# Protein content of young adult mouse liver (1 to 226 of 2266)

Whole livers from young adult mice aged 3–4 months were homogenized, digested with trypsin and analysed by label-free mass spectrometry. They serve as the young reference group in a study of how the liver proteome changes with age.

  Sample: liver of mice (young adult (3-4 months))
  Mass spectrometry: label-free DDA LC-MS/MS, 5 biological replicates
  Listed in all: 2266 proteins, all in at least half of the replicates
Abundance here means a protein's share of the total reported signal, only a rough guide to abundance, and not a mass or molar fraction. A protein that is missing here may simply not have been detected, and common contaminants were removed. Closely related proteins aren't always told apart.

  Ca3 – Carbonic anhydrase 3	15000 ppm
  Ahcy – Adenosylhomocysteinase	13000 ppm
  Gsta3 – Glutathione S-transferase A3	13000 ppm
  Scp2 – Sterol carrier protein 2	8600 ppm
  Cps1 – Carbamoyl-phosphate synthase [ammonia], mitochondrial	8400 ppm
  Bhmt – Betaine--homocysteine S-methyltransferase 1	8400 ppm
  H4c1 – Histone H4	8000 ppm
  Alb – Albumin	7900 ppm
  Fabp1 – Fatty acid-binding protein, liver	7700 ppm
  Cat – Catalase	7500 ppm
  Gapdh – Glyceraldehyde-3-phosphate dehydrogenase	7400 ppm
  Hmgcs2 – Hydroxymethylglutaryl-CoA synthase, mitochondrial	7200 ppm
  Gstp1 – Glutathione S-transferase P 1	7100 ppm
  Aldh1a1 – Aldehyde dehydrogenase 1A1	7000 ppm
  Ass1 – Argininosuccinate synthase	7000 ppm
  Aldh2 – Aldehyde dehydrogenase, mitochondrial	6700 ppm
  Mup18/Mup6/Mup11/… – Major urinary protein 18	6700 ppm
  Aldob – Fructose-bisphosphate aldolase B	6400 ppm
  Eef1a1 – Elongation factor 1-alpha 1	6400 ppm
  Adh1 – Alcohol dehydrogenase 1	6400 ppm
  Atp5f1b – ATP synthase F(1) complex catalytic subunit beta, mitochondrial	6000 ppm
  Acaa2 – 3-ketoacyl-CoA thiolase, mitochondrial	5900 ppm
  Mgst1 – Microsomal glutathione S-transferase 1	5600 ppm
  Ldha – L-lactate dehydrogenase A chain	5500 ppm
  Akr1c6 – Estradiol 17 beta-dehydrogenase 5	5500 ppm
  Actg1 – Actin, cytoplasmic 2	5300 ppm
  Hist1h2ap/Hist1h2ao/Hist1h2an/… – Histone H2A type 1-P	5100 ppm
  Eno1 – Alpha-enolase	4900 ppm
  Selenbp2 – Selenium-binding protein 2	4800 ppm
  Fah – Fumarylacetoacetase	4700 ppm
  Gstm1 – Glutathione S-transferase Mu 1	4700 ppm
  Ces3a – Carboxylesterase 3A	4600 ppm
  Pgm1 – Phosphoglucomutase-1	4600 ppm
  Dbi – Acyl-CoA-binding protein	4400 ppm
  Sod1 – Superoxide dismutase [Cu-Zn]	4400 ppm
  Prdx1 – Peroxiredoxin-1	3700 ppm
  Gpd1 – Glycerol-3-phosphate dehydrogenase [NAD(+)], cytoplasmic	3500 ppm
  Hspa8 – Heat shock cognate 71 kDa protein	3400 ppm
  Fmo5 – Flavin-containing monooxygenase 5	3300 ppm
  Rida – 2-iminobutanoate/2-iminopropanoate deaminase	3300 ppm
  Uqcrc1 – Cytochrome b-c1 complex subunit 1, mitochondrial	3300 ppm
  Acsf2 – Medium-chain acyl-CoA ligase ACSF2, mitochondrial	3300 ppm
  Ces1d – Carboxylesterase 1D	3200 ppm
  Pc – Pyruvate carboxylase, mitochondrial	3100 ppm
  Tkfc – Triokinase/FMN cyclase	3100 ppm
  Hspd1 – 60 kDa heat shock protein, mitochondrial	3100 ppm
  Etfa – Electron transfer flavoprotein subunit alpha, mitochondrial	3100 ppm
  Krt8 – Keratin, type II cytoskeletal 8	3100 ppm
  Hsp90ab1 – Heat shock protein HSP 90-beta	3000 ppm
  Cyp2c29 – Cytochrome P450 2C29	3000 ppm
  Atp5f1a – ATP synthase F(1) complex subunit alpha, mitochondrial	2900 ppm
  Krt18 – Keratin, type I cytoskeletal 18	2900 ppm
  Rdh7 – Retinol dehydrogenase 7	2900 ppm
  Acaa1b – 3-ketoacyl-CoA thiolase B, peroxisomal	2900 ppm
  Mdh1 – Malate dehydrogenase, cytoplasmic	2900 ppm
  Aldh1l1 – Cytosolic 10-formyltetrahydrofolate dehydrogenase	2800 ppm
  Aldh6a1 – Methylmalonate-semialdehyde/malonate-semialdehyde dehydrogenase [acylating], mitochondrial	2800 ppm
  Sord – Sorbitol dehydrogenase	2800 ppm
  Adk – Adenosine kinase	2800 ppm
  Cyb5a – Cytochrome b5	2800 ppm
  Acat2 – Acetyl-CoA acetyltransferase, cytosolic	2700 ppm
  Hacl1 – 2-hydroxyacyl-CoA lyase 1	2700 ppm
  Prdx6 – Peroxiredoxin-6	2700 ppm
  Idh1 – Isocitrate dehydrogenase [NADP] cytoplasmic	2700 ppm
  Hagh – Hydroxyacylglutathione hydrolase, mitochondrial	2600 ppm
  Qdpr – Dihydropteridine reductase	2600 ppm
  Glud1 – Glutamate dehydrogenase 1, mitochondrial	2600 ppm
  Aldh7a1 – Alpha-aminoadipic semialdehyde dehydrogenase	2600 ppm
  Cfl1 – Cofilin-1	2600 ppm
  Otc – Ornithine transcarbamylase, mitochondrial	2600 ppm
  Mup8 – Major urinary protein 5	2500 ppm
  P4hb – Protein disulfide-isomerase	2500 ppm
  Rgn – Regucalcin	2500 ppm
  Hist1h2bp/H2bc12/H2bc4/… – Histone H2B type 1-P	2400 ppm
  Arg1 – Arginase-1	2300 ppm
  Lap3 – Cytosol aminopeptidase	2200 ppm
  Gpx1 – Glutathione peroxidase 1	2200 ppm
  Hal – Histidine ammonia-lyase	2200 ppm
  Gstz1 – Maleylacetoacetate isomerase	2200 ppm
  Mtco2 – Cytochrome c oxidase subunit 2	2200 ppm
  Gnmt – Glycine N-methyltransferase	2200 ppm
  H1-4 – Histone H1.4	2200 ppm
  Hadha – Trifunctional enzyme subunit alpha, mitochondrial	2100 ppm
  Ces1f – Carboxylesterase 1F	2100 ppm
  Acox1 – Peroxisomal acyl-coenzyme A oxidase 1	2100 ppm
  Arl8b – ADP-ribosylation factor-like protein 8B	2100 ppm
  Ephx2 – Bifunctional epoxide hydrolase 2	2000 ppm
  Acsl1 – Long-chain-fatty-acid--CoA ligase 1	2000 ppm
  Pgk1 – Phosphoglycerate kinase 1	2000 ppm
  Actc1 – Actin, alpha cardiac muscle 1	2000 ppm
  Uox – Uricase	2000 ppm
  Prdx4 – Peroxiredoxin-4	2000 ppm
  Pbld1 – Phenazine biosynthesis-like domain-containing protein 1	2000 ppm
  Etfdh – Electron transfer flavoprotein-ubiquinone oxidoreductase, mitochondrial	2000 ppm
  Fh – Fumarate hydratase, mitochondrial	1900 ppm
  Uqcrc2 – Cytochrome b-c1 complex subunit 2, mitochondrial	1900 ppm
  Tpi1 – Triosephosphate isomerase	1900 ppm
  Fbp1 – Fructose-1,6-bisphosphatase 1	1900 ppm
  Hadh – Hydroxyacyl-coenzyme A dehydrogenase, mitochondrial	1900 ppm
  Hspe1 – 10 kDa heat shock protein, mitochondrial	1900 ppm
  Haao – 3-hydroxyanthranilate 3,4-dioxygenase	1900 ppm
  Adh5 – Alcohol dehydrogenase class-3	1900 ppm
  Acadm – Medium-chain specific acyl-CoA dehydrogenase, mitochondrial	1900 ppm
  Comt – Catechol O-methyltransferase	1900 ppm
  Atp5po – ATP synthase peripheral stalk subunit OSCP, mitochondrial	1900 ppm
  Pdia3 – Protein disulfide-isomerase A3	1900 ppm
  Inmt – Indolethylamine N-methyltransferase	1800 ppm
  Sardh – Sarcosine dehydrogenase, mitochondrial	1800 ppm
  H3-5/H3-3a – Histone H3.3C	1800 ppm
  Aco2 – Aconitate hydratase, mitochondrial	1800 ppm
  Hspa5 – Endoplasmic reticulum chaperone BiP	1800 ppm
  Atp5f1d – ATP synthase F(1) complex subunit delta, mitochondrial	1800 ppm
  Pah – Phenylalanine-4-hydroxylase	1800 ppm
  Mif – Macrophage migration inhibitory factor	1800 ppm
  Nme2 – Nucleoside diphosphate kinase B	1800 ppm
  Acsm1 – Acyl-coenzyme A synthetase ACSM1, mitochondrial	1800 ppm
  Etfb – Electron transfer flavoprotein subunit beta	1700 ppm
  Acat3 – Acetyl-Coenzyme A acetyltransferase 3	1700 ppm
  Rpl7 – Large ribosomal subunit protein uL30	1700 ppm
  Rpl31 – Large ribosomal subunit protein eL31	1600 ppm
  Acat1 – Acetyl-CoA acetyltransferase, mitochondrial	1600 ppm
  Tkt – Transketolase	1600 ppm
  Asl – Argininosuccinate lyase	1600 ppm
  Prdx5 – Peroxiredoxin-5, mitochondrial	1600 ppm
  Eci1 – Enoyl-CoA delta isomerase 1, mitochondrial	1600 ppm
  Hadhb – Trifunctional enzyme subunit beta, mitochondrial	1600 ppm
  Ywhae – 14-3-3 protein epsilon	1600 ppm
  Ftcd – Formimidoyltransferase-cyclodeaminase	1500 ppm
  Got2 – Aspartate aminotransferase, mitochondrial	1500 ppm
  Hsd17b4 – Peroxisomal multifunctional enzyme type 2	1500 ppm
  Stard10 – START domain-containing protein 10	1500 ppm
  Ugp2 – UTP--glucose-1-phosphate uridylyltransferase	1500 ppm
  Hpd – 4-hydroxyphenylpyruvate dioxygenase	1500 ppm
  Tubb4b – Tubulin beta-4B chain	1500 ppm
  Rpl32 – Large ribosomal subunit protein eL32	1500 ppm
  Atp5pb – ATP synthase peripheral stalk subunit b, mitochondrial	1500 ppm
  Eef2 – Elongation factor 2	1500 ppm
  Rpl14 – Large ribosomal subunit protein eL14	1500 ppm
  Aldh4a1 – Delta-1-pyrroline-5-carboxylate dehydrogenase, mitochondrial	1500 ppm
  Ugt1a1 – UDP-glucuronosyltransferase 1A1	1500 ppm
  Cox6a1 – Cytochrome c oxidase subunit 6A1, mitochondrial	1500 ppm
  Urah – 5-hydroxyisourate hydrolase	1400 ppm
  Fasn – Fatty acid synthase	1400 ppm
  Ugt2b1 – UDP-glucuronosyltransferase	1400 ppm
  Calr – Calreticulin	1400 ppm
  Cyb5r3 – NADH-cytochrome b5 reductase 3	1400 ppm
  Akr1a1 – Aldo-keto reductase family 1 member A1	1400 ppm
  Atp5pd – ATP synthase peripheral stalk subunit d, mitochondrial	1400 ppm
  Uqcrh – Cytochrome b-c1 complex subunit 6, mitochondrial	1400 ppm
  Sod2 – Superoxide dismutase [Mn], mitochondrial	1400 ppm
  Cycs – Cytochrome c, somatic	1400 ppm
  Ugt2b17 – UDP-glucuronosyltransferase 2B17	1400 ppm
  Rps27a/Uba52/Ubb/… – Ubiquitin-ribosomal protein eS31 fusion protein	1400 ppm
  Mdh2 – Malate dehydrogenase, mitochondrial	1400 ppm
  Ces2a – Pyrethroid hydrolase Ces2a	1400 ppm
  Tst – Thiosulfate sulfurtransferase	1400 ppm
  Khk – Ketohexokinase	1400 ppm
  Glul – Glutamine synthetase	1400 ppm
  Phb1 – Prohibitin 1	1400 ppm
  Dld – Dihydrolipoyl dehydrogenase, mitochondrial	1300 ppm
  Ldhd – Probable D-lactate dehydrogenase, mitochondrial	1300 ppm
  Hint1 – Adenosine 5'-monophosphoramidase HINT1	1300 ppm
  Cyp27a1 – Sterol 26-hydroxylase, mitochondrial	1300 ppm
  Aldh3a2 – Aldehyde dehydrogenase family 3 member A2	1300 ppm
  Ephx1 – Epoxide hydrolase 1	1300 ppm
  Mat1a – S-adenosylmethionine synthase isoform type-1	1300 ppm
  Gulo – L-gulonolactone oxidase	1300 ppm
  Rps15 – Small ribosomal subunit protein uS19	1300 ppm
  Cyp2f2 – Cytochrome P450 2F2	1300 ppm
  Slc25a3 – Solute carrier family 25 member 3	1300 ppm
  Acads – Short-chain specific acyl-CoA dehydrogenase, mitochondrial	1300 ppm
  Gcdh – Glutaryl-CoA dehydrogenase, mitochondrial	1300 ppm
  Aldh1a7 – Aldehyde dehydrogenase, cytosolic 1	1300 ppm
  Ak2 – Adenylate kinase 2, mitochondrial	1300 ppm
  Pygl – Glycogen phosphorylase, liver form	1300 ppm
  Suclg1 – Succinate--CoA ligase [ADP/GDP-forming] subunit alpha, mitochondrial	1300 ppm
  Atp5f1c – ATP synthase F(1) complex subunit gamma, mitochondrial	1300 ppm
  Ctsb – Cathepsin B	1300 ppm
  Txndc5 – Thioredoxin domain-containing protein 5	1300 ppm
  Hibch – 3-hydroxyisobutyryl-CoA hydrolase, mitochondrial	1300 ppm
  Psap – Prosaposin	1200 ppm
  Aldh8a1 – 2-aminomuconic semialdehyde dehydrogenase	1200 ppm
  Eif4a1 – Eukaryotic initiation factor 4A-I	1200 ppm
  Cox6c – Cytochrome c oxidase subunit 6C	1200 ppm
  Cth – Cystathionine gamma-lyase	1200 ppm
  Cox5a – Cytochrome c oxidase subunit 5A, mitochondrial	1200 ppm
  Suox – Sulfite oxidase, mitochondrial	1200 ppm
  Dpys – Dihydropyrimidinase	1200 ppm
  Rpl23 – Large ribosomal subunit protein uL14	1200 ppm
  Dmgdh – Dimethylglycine dehydrogenase, mitochondrial	1200 ppm
  Qprt – Nicotinate-nucleotide pyrophosphorylase [carboxylating]	1200 ppm
  Ppia – Peptidyl-prolyl cis-trans isomerase A	1200 ppm
  Rps4x – Small ribosomal subunit protein eS4	1200 ppm
  Gstt1 – Glutathione S-transferase theta-1	1200 ppm
  Pcbp1 – Poly(rC)-binding protein 1	1200 ppm
  Akr1d1 – Aldo-keto reductase family 1 member D1	1200 ppm
  Bdh1 – D-beta-hydroxybutyrate dehydrogenase, mitochondrial	1200 ppm
  Agmat – Guanidino acid hydrolase, mitochondrial	1200 ppm
  Vcp – Transitional endoplasmic reticulum ATPase	1200 ppm
  Hnrnpa3 – Heterogeneous nuclear ribonucleoprotein A3	1200 ppm
  Pklr – Pyruvate kinase PKLR	1100 ppm
  Hgd – Homogentisate 1,2-dioxygenase	1100 ppm
  Acad11 – Acyl-CoA dehydrogenase family member 11	1100 ppm
  Cyp2e1 – Cytochrome P450 2E1	1100 ppm
  Ndrg2 – Protein NDRG2	1100 ppm
  Ywhaz – 14-3-3 protein zeta/delta	1100 ppm
  Sult2a8 – Sulfotransferase 2A8	1100 ppm
  Hsp90b1 – Endoplasmin	1100 ppm
  Rplp1 – Large ribosomal subunit protein P1	1100 ppm
  Cox4i1 – Cytochrome c oxidase subunit 4 isoform 1, mitochondrial	1100 ppm
  Dhrs4 – Dehydrogenase/reductase SDR family member 4	1100 ppm
  Uroc1 – Urocanate hydratase	1100 ppm
  Ces1 – Liver carboxylesterase 1	1100 ppm
  Sdha – Succinate dehydrogenase [ubiquinone] flavoprotein subunit, mitochondrial	1100 ppm
  Acaa1a – 3-ketoacyl-CoA thiolase A, peroxisomal	1100 ppm
  Rpl8 – Large ribosomal subunit protein uL2	1100 ppm
  Cyp2d9 – Cytochrome P450 2D9	1100 ppm
  Ehhadh – Peroxisomal bifunctional enzyme	1100 ppm
  Keg1 – Glycine N-acyltransferase-like protein Keg1	1100 ppm
  Aox3 – Aldehyde oxidase 3	1100 ppm
  Pgrmc1 – Membrane-associated progesterone receptor component 1	1100 ppm
  Slc25a5 – ADP/ATP translocase 2	1100 ppm
  Rpl30 – Large ribosomal subunit protein eL30	1100 ppm
  Echs1 – Enoyl-CoA hydratase, mitochondrial	1000 ppm
  Pdia4 – Protein disulfide-isomerase A4	1000 ppm
  Grn – Progranulin	1000 ppm

The upper ranks are led by hepatocyte metabolic enzymes: urea-cycle enzymes (Cps1, Ass1), methionine-cycle enzymes (Ahcy, Bhmt), glutathione S-transferases, catalase and liver fatty acid-binding protein, alongside albumin.